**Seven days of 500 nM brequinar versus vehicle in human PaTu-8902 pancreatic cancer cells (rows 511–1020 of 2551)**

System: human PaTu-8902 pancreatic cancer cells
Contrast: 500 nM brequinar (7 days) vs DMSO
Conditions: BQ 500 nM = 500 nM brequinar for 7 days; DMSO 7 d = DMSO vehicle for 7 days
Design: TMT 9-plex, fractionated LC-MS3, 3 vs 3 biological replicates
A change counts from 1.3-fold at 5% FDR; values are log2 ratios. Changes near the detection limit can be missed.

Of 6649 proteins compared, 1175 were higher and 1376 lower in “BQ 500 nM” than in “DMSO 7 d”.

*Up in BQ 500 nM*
Gene	Log2 ratio	Replicates agreeing
STS	+0.8	3/3
UHRF2	+0.8	3/3
CDH3	+0.8	3/3
GLUD1	+0.8	3/3
BCAP29	+0.8	3/3
GJB2	+0.8	3/3
CCPG1	+0.8	3/3
DECR2	+0.8	3/3
CD99	+0.8	3/3
MTA3	+0.8	3/3
ECH1	+0.8	3/3
CISD2	+0.8	3/3
SLC66A3	+0.8	3/3
ACAA2	+0.8	3/3
CEBPB	+0.8	3/3
CCND3	+0.8	3/3
GALNT6	+0.8	3/3
PDK3	+0.8	3/3
GNPTG	+0.8	3/3
IFIT3	+0.8	3/3
PTPRB	+0.8	3/3
SPATA20	+0.8	3/3
USP42	+0.8	3/3
KIAA1191	+0.8	3/3
MTCH2	+0.8	3/3
ACAD11	+0.8	3/3
SERPINB5	+0.8	3/3
CDCA5	+0.8	3/3
TACSTD2	+0.8	3/3
SRC	+0.8	3/3
FANCD2	+0.8	3/3
CPNE8	+0.8	3/3
CADM4	+0.8	3/3
AHNAK2	+0.8	3/3
TAPBPL	+0.8	3/3
CDH1	+0.8	3/3
FOXM1	+0.8	3/3
IFRD1	+0.8	3/3
F2R	+0.8	3/3
SMPD2	+0.8	3/3
TMEM230	+0.8	3/3
DHRS3	+0.8	3/3
JUND	+0.8	3/3
SCG2	+0.8	3/3
TFAP2A	+0.8	3/3
CLDN7	+0.8	3/3
RBMXL1	+0.8	3/3
CCN1	+0.8	3/3
WRNIP1	+0.8	3/3
SGO1	+0.8	3/3
NLRX1	+0.8	3/3
SLC20A2	+0.8	3/3
RETREG2	+0.8	3/3
CLDN3	+0.8	3/3
TOR4A	+0.8	3/3
ABCC10	+0.8	3/3
AGK	+0.8	3/3
SFXN5	+0.8	3/3
LMO7	+0.8	3/3
CCDC134	+0.8	3/3
ABCD1	+0.8	3/3
DCBLD2	+0.8	3/3
SCARB2	+0.8	3/3
PALM2AKAP2	+0.8	3/3
DNAJB2	+0.8	3/3
POLB	+0.8	3/3
KDSR	+0.8	3/3
TIMM9	+0.7	3/3
BIRC5	+0.7	3/3
DIPK1A	+0.7	3/3
NDUFA7	+0.7	3/3
RAB11A	+0.7	3/3
RIGI	+0.7	3/3
CKMT1A	+0.7	3/3
MOSPD2	+0.7	3/3
PRDM11	+0.7	3/3
MARVELD3	+0.7	3/3
XAF1	+0.7	3/3
FAHD1	+0.7	3/3
NAGA	+0.7	3/3
HMGCL	+0.7	3/3
DLST	+0.7	3/3
IGFBP3	+0.7	3/3
PHLDB3	+0.7	3/3
MCCC1	+0.7	3/3
LIPA	+0.7	3/3
PLBD1	+0.7	3/3
CLCN7	+0.7	3/3
DONSON	+0.7	3/3
CMAS	+0.7	3/3
STAT1	+0.7	3/3
FAM241B	+0.7	3/3
ODR4	+0.7	3/3
GPRC5A	+0.7	3/3
SORBS1	+0.7	3/3
PHYH	+0.7	3/3
SPIN2B	+0.7	3/3
CMC4	+0.7	3/3
RMC1	+0.7	3/3
NDUFS5	+0.7	3/3
VDAC3	+0.7	3/3
TK2	+0.7	3/3
BAZ2B	+0.7	3/3
ACSF3	+0.7	3/3
ZNF503	+0.7	3/3
ALG2	+0.7	3/3
KLF5	+0.7	3/3
SYT17	+0.7	3/3
SLF2	+0.7	3/3
PNPT1	+0.7	3/3
DNAJC19	+0.7	3/3
AUP1	+0.7	3/3
FLOT2	+0.7	3/3
MFSD6	+0.7	3/3
VAT1	+0.7	3/3
ABHD12	+0.7	3/3
GLA	+0.7	3/3
VMA12	+0.7	3/3
HIBADH	+0.7	3/3
CDS2	+0.7	3/3
SEMA3C	+0.7	3/3
SLC27A2	+0.7	3/3
BRMS1L	+0.7	3/3
YPEL5	+0.7	3/3
LAMA3	+0.7	3/3
GDPD1	+0.7	3/3
S100A11	+0.7	3/3
STXBP3	+0.7	3/3
PRDX5	+0.7	3/3
RDH11	+0.7	3/3
DNAJC1	+0.7	3/3
PARS2	+0.7	3/3
GTSE1	+0.7	3/3
BLTP2	+0.7	3/3
B4GALT4	+0.7	3/3
MECP2	+0.7	3/3
STING1	+0.7	3/3
SHCBP1	+0.7	3/3
RAP2B	+0.7	3/3
PML	+0.7	3/3
RFX5	+0.7	3/3
MASTL	+0.7	3/3
TMEM184A	+0.7	3/3
ACOT4	+0.7	3/3
UACA	+0.7	3/3
ACADSB	+0.7	3/3
CCDC82	+0.7	3/3
ENAH	+0.7	3/3
PPIF	+0.7	3/3
DSE	+0.7	3/3
RGS19	+0.7	3/3
STX19	+0.7	3/3
HIP1	+0.7	3/3
SLC17A5	+0.7	3/3
RAB23	+0.7	3/3
PRKCSH	+0.7	3/3
FANCI	+0.7	3/3
BCAT2	+0.7	3/3
USP11	+0.7	3/3
NT5DC3	+0.7	3/3
FBRSL1	+0.7	3/3
PRKRA	+0.7	3/3
ING2	+0.7	3/3
SLC9A7	+0.7	3/3
PLOD3	+0.7	3/3
MYO1B	+0.7	3/3
ALDH1A1	+0.7	3/3
SLC2A13	+0.7	3/3
SLC2A12	+0.7	3/3
MTFR2	+0.7	3/3
GDAP1	+0.7	3/3
ITPR2	+0.7	3/3
PBXIP1	+0.7	3/3
AK4	+0.7	3/3
COA1	+0.7	3/3
P4HA2	+0.7	3/3
TMUB2	+0.7	3/3
ELF1	+0.7	3/3
DNASE1L1	+0.7	3/3
HDHD3	+0.7	3/3
ALDH1B1	+0.7	3/3
ACSL3	+0.7	3/3
GFER	+0.7	3/3
COX6B1	+0.7	3/3
RDH14	+0.7	3/3
RELB	+0.7	3/3
ETFA	+0.7	3/3
TOP3A	+0.7	3/3
SPRYD4	+0.7	3/3
OSBPL5	+0.7	3/3
WLS	+0.7	3/3
MCRIP1	+0.7	3/3
HEXB	+0.7	3/3
SMTN	+0.7	3/3
GNPAT	+0.7	3/3
RP2	+0.7	3/3
AURKB	+0.7	3/3
PON2	+0.7	3/3
OSTM1	+0.7	3/3
ABHD18	+0.7	3/3
HADHA	+0.7	3/3
ASAH1	+0.7	3/3
TMEM67	+0.7	3/3
KLF2	+0.7	3/3
QSOX2	+0.7	3/3
GSTK1	+0.7	3/3
UFSP2	+0.7	3/3
TMEM68	+0.7	3/3
CLDN1	+0.7	3/3
BDH1	+0.6	3/3
SETD9	+0.6	3/3
ESYT2	+0.6	3/3
COL17A1	+0.6	3/3
PNKD	+0.6	3/3
HADHB	+0.6	3/3
ANXA2	+0.6	3/3
ALPP	+0.6	3/3
SLC25A52	+0.6	3/3
AASS	+0.6	3/3
EHHADH	+0.6	3/3
SLC12A4	+0.6	3/3
SNX16	+0.6	3/3
HEXA	+0.6	3/3
ACYP2	+0.6	3/3
WDFY1	+0.6	3/3
ATL2	+0.6	3/3
PIGN	+0.6	3/3
LNPEP	+0.6	3/3
METAP1D	+0.6	3/3
CCDC51	+0.6	3/3
ZNF318	+0.6	3/3
ZNF646	+0.6	3/3
PRCP	+0.6	3/3
ITGA2	+0.6	3/3
RAB9A	+0.6	3/3
VGLL4	+0.6	3/3
SLC25A44	+0.6	3/3
PEDS1	+0.6	3/3
MRPS15	+0.6	3/3
TFE3	+0.6	3/3
NPEPL1	+0.6	3/3
GALNT3	+0.6	3/3
VDAC2	+0.6	3/3
FAM210A	+0.6	3/3
ANXA4	+0.6	3/3
ERP44	+0.6	3/3
MCAT	+0.6	3/3
SYNE3	+0.6	3/3
CISD1	+0.6	3/3
SENP2	+0.6	3/3
CD63	+0.6	3/3
CMC2	+0.6	3/3
NDUFS1	+0.6	3/3
GNG12	+0.6	3/3
PARP12	+0.6	3/3

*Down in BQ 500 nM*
Gene	Log2 ratio	Replicates agreeing
AMOTL2	-0.8	3/3
CHD7	-0.8	3/3
CRIM1	-0.8	3/3
FOCAD	-0.8	3/3
HDAC7	-0.8	3/3
TBC1D2	-0.8	3/3
EIF2A	-0.8	3/3
EIF1AD	-0.8	3/3
IARS1	-0.8	3/3
INPP5D	-0.8	3/3
RPS11	-0.8	3/3
RALGPS2	-0.8	3/3
FHL3	-0.8	3/3
DNA2	-0.8	3/3
GCN1	-0.8	3/3
ACO1	-0.8	3/3
EML3	-0.8	3/3
NIBAN2	-0.8	3/3
CACYBP	-0.8	3/3
DNM1L	-0.8	3/3
ZFAND5	-0.8	3/3
HIKESHI	-0.8	3/3
GNL3	-0.8	3/3
GSTCD	-0.8	3/3
CNN2	-0.8	3/3
ASF1A	-0.8	3/3
GPN1	-0.8	3/3
FEM1B	-0.8	3/3
NQO1	-0.8	3/3
CEP41	-0.8	3/3
ARFGAP2	-0.8	3/3
PIR	-0.8	3/3
SFN	-0.8	3/3
UAP1	-0.8	3/3
IDE	-0.8	3/3
ABCE1	-0.8	3/3
BIRC6	-0.8	3/3
ALDOA	-0.8	3/3
EPS8L2	-0.8	3/3
PPID	-0.8	3/3
PFDN1	-0.8	3/3
GPN3	-0.8	3/3
RPL18A	-0.8	3/3
FAM111A	-0.8	3/3
CDKN2A	-0.8	3/3
TNFRSF1A	-0.8	3/3
PSMD10	-0.8	3/3
SECISBP2	-0.8	3/3
ADI1	-0.8	3/3
HGH1	-0.8	3/3
ETNK1	-0.8	3/3
PPIA	-0.8	3/3
ADSS2	-0.8	3/3
NAP1L4	-0.8	3/3
PFDN5	-0.8	3/3
METAP2	-0.8	3/3
TGS1	-0.8	3/3
IL20RA	-0.8	3/3
HELLS	-0.8	3/3
MAGI3	-0.8	3/3
RPS3	-0.8	3/3
WBP2	-0.8	3/3
FAR2	-0.8	3/3
CEP43	-0.8	3/3
GCLM	-0.8	3/3
NAA35	-0.8	3/3
C8orf33	-0.8	3/3
ARAP1	-0.8	3/3
C18orf21	-0.8	3/3
RPL28	-0.8	3/3
MTSS2	-0.8	3/3
BRIX1	-0.8	3/3
IL18	-0.8	3/3
DYNC1LI2	-0.8	3/3
NEPRO	-0.8	3/3
DDX31	-0.8	3/3
PES1	-0.8	3/3
NT5C2	-0.8	3/3
TUBGCP6	-0.8	3/3
UBA5	-0.8	3/3
NOC4L	-0.8	3/3
NHLRC2	-0.8	3/3
NAA16	-0.8	3/3
PTBP2	-0.8	3/3
CCDC86	-0.8	3/3
RPL31	-0.8	3/3
RPS15A	-0.8	3/3
MAML2	-0.8	3/3
BRCC3	-0.8	3/3
PAK1IP1	-0.8	3/3
PSRC1	-0.8	3/3
UBE2O	-0.8	3/3
RPS9	-0.8	3/3
HAUS7	-0.8	3/3
C11orf54	-0.8	3/3
PDAP1	-0.8	3/3
NAA20	-0.8	3/3
RPS5	-0.8	3/3
SIK3	-0.8	3/3
CCDC97	-0.8	3/3
OGT	-0.8	3/3
ERBB3	-0.8	3/3
RPL23A	-0.8	3/3
FTH1	-0.8	3/3
RPS13	-0.8	3/3
PIK3CA	-0.8	3/3
DENR	-0.8	3/3
BIN3	-0.8	3/3
AFG2B	-0.8	3/3
RBM34	-0.8	3/3
CINP	-0.8	3/3
GCA	-0.8	3/3
SCYL2	-0.8	3/3
TWF2	-0.8	3/3
BCAR1	-0.8	3/3
TBCB	-0.8	3/3
ELP6	-0.8	3/3
LRRFIP1	-0.8	3/3
UBE2W	-0.8	3/3
WNK1	-0.8	3/3
H3C1	-0.8	3/3
IRAK4	-0.8	3/3
MCTS1	-0.8	3/3
SKA1	-0.8	3/3
MMADHC	-0.8	3/3
PEX5	-0.8	3/3
KLC2	-0.8	3/3
METTL2A	-0.7	3/3
PAN2	-0.7	3/3
PPP6C	-0.7	3/3
PDCL	-0.7	3/3
ZNF616	-0.7	3/3
DIMT1	-0.7	3/3
CHORDC1	-0.7	3/3
KLC4	-0.7	3/3
ZNF587	-0.7	3/3
CERT1	-0.7	3/3
RPL24	-0.7	3/3
GFPT1	-0.7	3/3
RPS24	-0.7	3/3
CHDH	-0.7	3/3
CHLSN	-0.7	3/3
UBE2N	-0.7	3/3
KIF21A	-0.7	3/3
WWP2	-0.7	3/3
LATS1	-0.7	3/3
EGLN1	-0.7	3/3
DDX10	-0.7	3/3
MRTFB	-0.7	3/3
RPL4	-0.7	3/3
RPS18	-0.7	3/3
PFKM	-0.7	3/3
CAD	-0.7	3/3
PPM1A	-0.7	3/3
MAP3K2	-0.7	3/3
PTK2B	-0.7	3/3
POLR1C	-0.7	3/3
RPS28	-0.7	3/3
MT1E	-0.7	3/3
APC	-0.7	3/3
LPP	-0.7	3/3
MARCKS	-0.7	3/3
RPS12	-0.7	3/3
RPL7	-0.7	3/3
SMAP1	-0.7	3/3
ELP2	-0.7	3/3
PLCG1	-0.7	3/3
KIF3B	-0.7	3/3
RPL8	-0.7	3/3
RPL23	-0.7	3/3
RCCD1	-0.7	3/3
TXLNA	-0.7	3/3
PHACTR2	-0.7	3/3
UPRT	-0.7	3/3
FAM114A2	-0.7	3/3
WRN	-0.7	3/3
NCAPD2	-0.7	3/3
DBNL	-0.7	3/3
GART	-0.7	3/3
NARS1	-0.7	3/3
EFHD2	-0.7	3/3
DPYSL5	-0.7	3/3
PPM1F	-0.7	3/3
RPS10	-0.7	3/3
PRPSAP1	-0.7	3/3
NAA10	-0.7	3/3
ANKRD10	-0.7	3/3
CAPN1	-0.7	3/3
EPRS1	-0.7	3/3
H2BC12	-0.7	3/3
ARHGDIB	-0.7	3/3
RPL7A	-0.7	3/3
TES	-0.7	3/3
NUDT1	-0.7	3/3
CSK	-0.7	3/3
ZNF622	-0.7	3/3
HOOK1	-0.7	3/3
PLPP3	-0.7	3/3
TKFC	-0.7	3/3
SNX17	-0.7	3/3
DYNLT1	-0.7	3/3
RCBTB2	-0.7	3/3
MON2	-0.7	3/3
RPL17	-0.7	3/3
MECOM	-0.7	3/3
EIF1	-0.7	3/3
GALE	-0.7	3/3
ABRAXAS2	-0.7	3/3
QARS1	-0.7	3/3
ZNF281	-0.7	3/3
SLC38A10	-0.7	3/3
WIPF2	-0.7	3/3
CXorf38	-0.7	3/3
TUBB4B	-0.7	3/3
PRELID1	-0.7	3/3
IPO8	-0.7	3/3
ZNF714	-0.7	3/3
TBCC	-0.7	3/3
RPL27A	-0.7	3/3
RPL13A	-0.7	3/3
CIRBP	-0.7	3/3
THADA	-0.7	3/3
SRA1	-0.7	3/3
GLRX3	-0.7	3/3
C3orf38	-0.7	3/3
DIAPH1	-0.7	3/3
NAT10	-0.7	3/3
GAPDH	-0.7	3/3
EIF2AK4	-0.7	3/3
RXRA	-0.7	3/3
GEMIN6	-0.7	3/3
HAUS5	-0.7	3/3
TAGLN2	-0.7	3/3
RPL35A	-0.7	3/3
PCBD1	-0.7	3/3
TDRD3	-0.7	3/3
NUDT12	-0.7	3/3
RTF2	-0.7	3/3
TENT4A	-0.7	3/3
CMIP	-0.7	3/3
SH3BGRL3	-0.7	3/3
NOP16	-0.7	3/3
RPS7	-0.7	3/3
PAK2	-0.7	3/3
UTP3	-0.7	3/3
NSMAF	-0.7	3/3
DARS1	-0.7	3/3
ACP1	-0.7	3/3
NUDT15	-0.7	3/3
RPS6	-0.7	3/3
AARS1	-0.7	3/3
FAU	-0.7	3/3
RPL13	-0.7	3/3
RPAP1	-0.7	3/3
TSPYL1	-0.7	3/3